## Azathioprine exposure in a Veillonella parvula pucD mutant: spent-medium metabolites (HILIC negative mode)

Veillonella parvula SKV38 with a disrupted pucD gene, part of a purine-catabolism gene cluster, was cultured in rich SK medium with or without 20 µM azathioprine, and the spent medium was analysed. Azathioprine is a thiopurine prodrug for inflammatory bowel disease that is converted to 6-mercaptopurine.

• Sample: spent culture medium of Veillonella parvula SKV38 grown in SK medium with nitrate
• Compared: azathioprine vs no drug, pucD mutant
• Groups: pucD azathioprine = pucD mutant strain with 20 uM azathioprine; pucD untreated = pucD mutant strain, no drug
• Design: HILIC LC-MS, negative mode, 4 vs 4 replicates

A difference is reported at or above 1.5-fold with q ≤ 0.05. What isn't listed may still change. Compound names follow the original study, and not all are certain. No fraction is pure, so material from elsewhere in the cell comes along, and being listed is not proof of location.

Of 86 compounds tested, 2 were higher and none lower in “pucD azathioprine” than in “pucD untreated”.

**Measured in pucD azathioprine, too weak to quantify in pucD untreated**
• 6-Mercaptopurine [4/4 replicates]
• Guanine [4/4 replicates]

Azathioprine's breakdown product 6-mercaptopurine and guanine were each detected only in the treated cultures. The four replicates per condition are wells split from a single culture, not independent cultures.